# Macaca fascicularis MEGF8 Multiple EGF like domains 8

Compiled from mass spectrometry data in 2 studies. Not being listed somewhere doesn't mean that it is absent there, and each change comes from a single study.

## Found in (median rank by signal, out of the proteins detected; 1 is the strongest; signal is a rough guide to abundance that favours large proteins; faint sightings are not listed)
* cerebral cortex — rank 1300 of 5300 (1 study)
* spinal cord — rank 2900 of 5200 (1 study)

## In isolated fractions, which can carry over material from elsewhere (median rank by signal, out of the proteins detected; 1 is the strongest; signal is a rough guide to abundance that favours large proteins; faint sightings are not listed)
* cerebral cortex, synaptosomes — rank 2100 of 7900 (1 study)